Title: A0A287RU36 (Uncharacterized protein), Hordeum vulgare

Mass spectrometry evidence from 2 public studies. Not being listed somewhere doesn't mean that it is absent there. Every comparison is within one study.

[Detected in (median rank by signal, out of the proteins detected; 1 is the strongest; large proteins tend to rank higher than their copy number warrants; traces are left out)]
  root tip [no. 450 of 3900 (1 study)]
  root [no. 890 of 1900 (1 study)]

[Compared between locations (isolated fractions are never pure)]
  shoot vs root, untreated, in Hordeum vulgare: quantified only in root control (n=3)